F13A1 – Coagulation factor XIII A chain in Homo sapiens (entries 1 to 236 of 473)

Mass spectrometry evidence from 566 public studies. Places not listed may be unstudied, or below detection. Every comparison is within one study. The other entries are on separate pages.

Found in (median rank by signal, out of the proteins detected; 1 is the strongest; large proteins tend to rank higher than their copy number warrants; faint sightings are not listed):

blood platelets [no. 14 of 2600 (4 studies, 6 to 42)]
platelets [no. 16 of 3100 (7 studies, 4 to 21)]
synovial membrane [no. 57 of 7000 (1 study)]
cerebral thrombus [no. 16 of 530 (1 study)]
iPSC-derived macrophages [no. 56 of 5300 (3 studies, 26 to 90)]
pleura [no. 69 of 5500 (1 study)]
circulating osteoprogenitor cells [no. 69 of 2900 (1 study)]
mature monocyte-derived dendritic cells (Homo sapiens with human herpesvirus 1) [no. 110 of 3800 (1 study)]
placental villi [no. 100 of 3200 (1 study)]
placental villi (Homo sapiens with Zika virus) [no. 110 of 3200 (1 study)]
placenta [no. 81 of 1600 (3 studies, 76 to 860)]
thrombus [no. 88 of 1800 (2 studies, 30 to 140)]
thoracic aorta [no. 170 of 6800 (1 study)]
microglia [no. 180 of 7200 (1 study)]
mural thrombus [no. 89 of 1700 (1 study)]
monocyte-derived mature dendritic cells (Homo sapiens with Human alphaherpesvirus 1) [no. 140 of 3900 (1 study)]
aortic valve [no. 140 of 3800 (1 study)]
monocyte-derived mature dendritic cells [no. 150 of 3900 (1 study)]
articular chondrocytes [no. 200 of 7200 (1 study)]
dermal interstitial fluid [no. 89 of 1300 (1 study)]
mature monocyte-derived dendritic cells [no. 150 of 3800 (1 study)]
mature monocyte-derived dendritic cells (Homo sapiens with human herpesvirus 2) [no. 150 of 3800 (1 study)]
mitral valve [no. 150 of 3000 (1 study)]
mature scar [no. 100 of 1400 (1 study)]
visceral adipose tissue [no. 130 of 2300 (3 studies, 84 to 180)]
peripheral blood mononuclear cells [no. 220 of 5900 (5 studies, 56 to 2200)]
monocyte-derived mature dendritic cells (Homo sapiens with Human alphaherpesvirus 2) [no. 180 of 3900 (1 study)]
meninges [no. 160 of 2800 (2 studies, 110 to 220)]
cartilage chondrocytes [no. 180 of 3100 (1 study)]
skin [no. 170 of 2900 (13 studies, middle half 160 to 240)]
carotid artery [no. 150 of 2200 (1 study)]
melanoma [no. 260 of 6100 (2 studies, 200 to 320)]
pancreatic tumor [no. 240 of 5100 (4 studies, 220 to 350)]
infrarenal aorta [no. 160 of 2300 (1 study)]
jaw bone [no. 46 of 190 (1 study)]
skin dermal-epidermal junction [no. 100 of 920 (1 study)]
intermediate monocytes [no. 220 of 4100 (1 study)]
lymph node perfusate [no. 140 of 1500 (1 study)]
leukocytes [no. 110 of 880 (1 study)]
olfactory mucosa [no. 220 of 3300 (1 study)]
right ventricle myocardium [no. 200 of 2600 (1 study)]
skeletal muscle interstitial fluid [no. 79 of 380 (1 study)]
paraganglioma [no. 250 of 3500 (1 study)]
carotid atherosclerotic plaque [no. 230 of 3000 (2 studies, 190 to 280)]
exhaled breath condensate [no. 71 of 270 (1 study)]
dermis [no. 210 of 2300 (3 studies, 36 to 220)]
adrenal medulla [no. 220 of 2400 (1 study)]
colon mucosa [no. 290 of 3700 (4 studies, 190 to 330)]
monocytes (Homo sapiens with Zika virus) [no. 250 of 2800 (1 study)]
peripheral nerve [no. 110 of 450 (1 study)]
appendix [no. 230 of 2000 (1 study)]
head and neck squamous cell carcinoma tumor [no. 500 of 9200 (1 study)]
lung tumor [no. 360 of 4700 (5 studies, 97 to 930)]
skull [no. 360 of 4200 (2 studies, 140 to 580)]
mammary gland [no. 180 of 950 (1 study)]
femoral artery [no. 350 of 3600 (1 study)]
skull bone marrow [no. 380 of 4300 (1 study)]
metastatic pancreatic ductal adenocarcinoma tumor [no. 490 of 7000 (1 study)]
subcutaneous adipose tissue [no. 330 of 3100 (4 studies, 170 to 690)]
ovarian carcinoma [no. 390 of 4400 (1 study)]
breast [no. 260 of 1900 (5 studies, 130 to 420)]
oral squamous cell carcinoma tissue [no. 250 of 1700 (1 study)]
adrenal gland [no. 490 of 6300 (3 studies, 420 to 860)]
pancreatic tumor stroma [no. 270 of 1900 (1 study)]
anus [no. 320 of 2600 (1 study)]
nasal mucosa [no. 310 of 2400 (2 studies, 240 to 380)]
uterosacral ligament [no. 190 of 870 (1 study)]
colon [no. 430 of 4300 (9 studies, middle half 390 to 520)]
peritoneum [no. 120 of 320 (1 study)]
colon submucosa/wall [no. 360 of 3000 (1 study)]
abdominal aorta [no. 160 of 600 (1 study)]
articular cartilage [no. 420 of 3800 (2 studies, 80 to 770)]
surgical drain fluid [no. 290 of 1700 (1 study)]
sonicate fluid [no. 300 of 1900 (2 studies, 160 to 450)]
muscle-tendon tissue [no. 380 of 3000 (1 study)]
platelet-rich fibrin [no. 98 of 180 (1 study)]
metastatic tumor [no. 330 of 2100 (1 study)]
vestibular schwannoma [no. 170 of 530 (1 study)]
pancreatic stroma [no. 330 of 2000 (1 study)]
outer annulus fibrosus [no. 290 of 1500 (1 study)]
myocardium [no. 400 of 2800 (1 study)]
cartilage [no. 190 of 620 (1 study)]
peripheral blood leukocytes [no. 490 of 4100 (1 study)]
tumor interstitial fluid [no. 280 of 1400 (2 studies, 270 to 300)]
monocyte-derived macrophages [no. 510 of 4300 (7 studies, 31 to 1800)]
pancreatic neuroendocrine neoplasm [no. 650 of 7000 (1 study)]
meningioma [no. 370 of 2100 (1 study)]
lung [no. 450 of 3100 (9 studies, middle half 290 to 450)]
occipital artery [no. 540 of 4200 (1 study)]
kidney cortex [no. 470 of 3100 (3 studies, 430 to 650)]
monocytes [no. 460 of 2900 (4 studies, 74 to 1100)]
thyroid gland [no. 540 of 4000 (3 studies, 210 to 700)]
breast tumor [no. 530 of 3800 (6 studies, 300 to 3000)]
peripheral blood leukemia cells [no. 650 of 5600 (3 studies, 370 to 1900)]
craniopharyngioma [no. 540 of 3600 (1 study)]
ovarian tumor [no. 760 of 7300 (3 studies, 300 to 1000)]
decidua [no. 390 of 1900 (1 study)]
chorionic villi [no. 300 of 1100 (2 studies, 140 to 460)]
bile duct [no. 490 of 2800 (2 studies, 440 to 530)]
bone marrow plasma cells [no. 720 of 5900 (1 study)]
urinary bladder [no. 520 of 3100 (2 studies, 290 to 740)]
blood plasma [no. 180 of 370 (52 studies, middle half 150 to 210)]
left atrium [no. 680 of 5300 (1 study)]
AML blasts [no. 730 of 5800 (2 studies, 410 to 1000)]
lymph node [no. 430 of 2000 (1 study)]
oral squamous cell carcinoma [no. 650 of 4600 (1 study)]
CD34+ bone marrow cells [no. 630 of 4100 (1 study)]
pelvis [no. 720 of 5400 (1 study)]
gingiva [no. 370 of 1400 (1 study)]
kidney [no. 550 of 3000 (8 studies, middle half 440 to 900)]
left ventricle myocardium [no. 530 of 2700 (2 studies, 250 to 810)]
blood neutrophils [no. 570 of 3100 (3 studies, 470 to 1900)]
epiretinal membrane [no. 350 of 1200 (1 study)]
amnion [no. 480 of 2100 (1 study)]
intestine [no. 530 of 2600 (1 study)]
lung alveoli [no. 440 of 1700 (1 study)]
drain fluid [no. 410 of 1500 (1 study)]
blood serum [no. 230 of 450 (11 studies, middle half 210 to 270)]
inner annulus fibrosus [no. 340 of 970 (1 study)]
right atrium [no. 800 of 5200 (2 studies, 690 to 910)]
left atrial appendage [no. 520 of 2200 (1 study)]
leukemic stem/progenitor cells [no. 1000 of 7800 (1 study)]
fibroblastic foci [no. 510 of 2000 (2 studies, 250 to 760)]
Merkel cell carcinoma xenograft tumor (Homo sapiens with Mus musculus) [no. 1200 of 11000 (1 study)]
vertebra [no. 870 of 5700 (1 study)]
choroid plexus organoids [no. 930 of 6300 (1 study)]
distal colon [no. 460 of 1600 (1 study)]
trigeminal ganglion [no. 570 of 2300 (1 study)]
sural nerve [no. 360 of 920 (1 study)]
tumor [no. 940 of 6200 (1 study)]
amniotic fluid [no. 500 of 1700 (2 studies, 460 to 540)]
follicular fluid [no. 380 of 980 (1 study)]
bone marrow leukemic blasts [no. 580 of 2200 (1 study)]
kidney tubulointerstitium [no. 1000 of 6800 (1 study)]
CD34+ hematopoietic stem/progenitor cells [no. 1100 of 7000 (1 study)]
heart [no. 830 of 4200 (3 studies, 740 to 1100)]
proximal colon [no. 500 of 1600 (1 study)]
arterial media [no. 330 of 670 (1 study)]
blood [no. 400 of 950 (3 studies, 280 to 860)]
liver metastasis [no. 1100 of 7000 (1 study)]
CD4+CCR6+ T cells [no. 940 of 5000 (1 study)]
iris [no. 700 of 2800 (1 study)]
thyroid [no. 590 of 1900 (3 studies, 430 to 1200)]
seminal vesicle [no. 580 of 1800 (1 study)]
spleen [no. 770 of 3200 (1 study)]
right atrial appendage [no. 860 of 3900 (1 study)]
medulloblastoma tumor [no. 1200 of 8300 (1 study)]
heart left ventricle [no. 790 of 3100 (5 studies, 370 to 1000)]
left ventricle [no. 1000 of 5000 (5 studies, 530 to 1400)]
esophagus [no. 980 of 4600 (4 studies, 440 to 1400)]
wound fluid [no. 410 of 750 (1 study)]
NP/inner annulus fibrosus [no. 470 of 990 (1 study)]
glioblastoma tumor [no. 840 of 3100 (1 study)]
ML-2 cells [no. 1200 of 5800 (1 study)]
glioblastoma [no. 1000 of 4300 (2 studies, 630 to 1400)]
tonsil [no. 930 of 3600 (2 studies, 310 to 1500)]
ileum [no. 930 of 3500 (1 study)]
LP-1 cells [no. 1500 of 8100 (1 study)]
pelvis bone marrow [no. 1200 of 5500 (1 study)]
medulloblastoma [no. 1500 of 7700 (2 studies, 1200 to 1700)]
teratoma [no. 1000 of 3400 (1 study)]
exocrine pancreas [no. 1400 of 6700 (1 study)]
WI-38 cells [no. 880 of 2500 (1 study)]
liver spheroids [no. 1400 of 5900 (1 study)]
nucleus pulposus [no. 510 of 830 (1 study)]
pancreas [no. 1200 of 4500 (5 studies, 1100 to 2400)]
colorectal tumor [no. 1200 of 4000 (5 studies, 500 to 2500)]
bronchoalveolar lavage fluid [no. 690 of 1400 (2 studies, 630 to 740)]
vertebral bone marrow [no. 520 of 760 (1 study)]
colon goblet cells [no. 1600 of 6800 (1 study)]
colon organoids [no. 1600 of 7500 (1 study)]
uterine fluid [no. 940 of 2400 (1 study)]
exocrine pancreas parenchyma [no. 940 of 2500 (1 study)]
anterior lens capsule [no. 1400 of 5500 (1 study)]
alveoli [no. 720 of 1400 (1 study)]
pancreatic β-like cell spheroids [no. 940 of 2400 (1 study)]
temporal artery [no. 1300 of 4200 (1 study)]
terminal ileum [no. 780 of 1500 (1 study)]
myotubes [no. 1200 of 3700 (2 studies, 350 to 2100)]
ovary [no. 980 of 2300 (1 study)]
vertebra bone marrow [no. 1500 of 5400 (1 study)]
rectal cancer [no. 1300 of 4000 (1 study)]
interventricular septum [no. 1600 of 5400 (1 study)]
gastric tumor stroma [no. 830 of 1500 (1 study)]
mobilized peripheral blood CD34+ cells [no. 1900 of 8300 (1 study)]
cardiac microtissues [no. 1100 of 2800 (1 study)]
OPM-2 cells [no. 1900 of 8100 (1 study)]
white matter [no. 1800 of 6900 (1 study)]
skeletal muscle [no. 1100 of 2400 (11 studies, middle half 860 to 1200)]
olfactory bulb [no. 1200 of 3000 (2 studies, 900 to 1500)]
melanoma tumor [no. 1100 of 2700 (1 study)]
testis [no. 1400 of 3900 (2 studies, 440 to 2400)]
prostate [no. 1100 of 2500 (2 studies, 1100 to 1200)]
bile [no. 1000 of 2000 (2 studies, 940 to 1100)]
high-grade glioma [no. 1300 of 3500 (2 studies, 1100 to 1600)]
prostate tumor xenograft [no. 890 of 1500 (1 study)]
ascending colon [no. 1100 of 2300 (1 study)]
sensorimotor cortex [no. 1300 of 3200 (1 study)]
middle temporal gyrus [no. 1300 of 3200 (1 study)]
Burkitt lymphoma tumor [no. 1600 of 4900 (1 study)]
giant cell tumor of bone cells [no. 2000 of 7000 (1 study)]
DU145 cells [no. 1900 of 6200 (2 studies, 570 to 3200)]
blood outgrowth endothelial cells [no. 2200 of 8300 (1 study)]
gingival crevicular fluid (Homo sapiens with microbial community) [no. 1200 of 2500 (1 study)]
brain [no. 1900 of 5700 (2 studies, 1800 to 2000)]
pancreatic islets [no. 2100 of 6900 (1 study)]
aqueous humor [no. 1000 of 1500 (2 studies, 750 to 1200)]
transplanted colon organoids [no. 1800 of 4700 (1 study)]
iPSC-derived cardioids [no. 1800 of 4600 (1 study)]
NCI-H660 cells [no. 2600 of 9500 (1 study)]
epithelium overlying fibroblastic foci [no. 1400 of 2500 (1 study)]
pancreatic tumor epithelium [no. 1600 of 3200 (1 study)]
dorsolateral prefrontal cortex [no. 1500 of 2800 (1 study)]
acute myeloid leukemia cells [no. 1900 of 4300 (1 study)]
prefrontal cortex [no. 2800 of 8500 (1 study)]
kidney tubules [no. 2200 of 5000 (1 study)]
liver [no. 2100 of 4700 (14 studies, middle half 1300 to 2700)]
endometrium [no. 2000 of 4000 (1 study)]
OCI-Ly1 cells [no. 2900 of 7900 (1 study)]
soleus muscle [no. 2200 of 4700 (2 studies, 1500 to 2900)]
3D bone model [no. 1900 of 3300 (1 study)]
AML cells [no. 2500 of 5800 (2 studies, 1500 to 3500)]
KCNR cells [no. 3100 of 8700 (1 study)]
THP-1 cells [no. 2300 of 4400 (3 studies, 490 to 4900)]
MV4-11 cells [no. 2900 of 6700 (3 studies, 1700 to 4500)]
iPSC-derived microglia [no. 2500 of 4800 (4 studies, 11 to 4400)]
liver endothelial cells [no. 3300 of 8400 (1 study)]
cardiac endothelial cells [no. 3300 of 8400 (1 study)]
fibroblasts [no. 2500 of 4700 (3 studies, 2000 to 4600)]
perirhinal cortex [no. 2500 of 4900 (1 study)]
Ewing sarcoma xenograft tumors (Homo sapiens with Mus musculus) [no. 2700 of 5600 (1 study)]
cerebral cortex [no. 2800 of 5600 (3 studies, 2700 to 2900)]
Huh7 xenograft tumor (Homo sapiens with Mus musculus) [no. 2500 of 4400 (1 study)]
brainstem [no. 2400 of 4000 (1 study)]
K029A cells [no. 3000 of 6300 (1 study)]
jejunal mucosa [no. 3000 of 6400 (1 study)]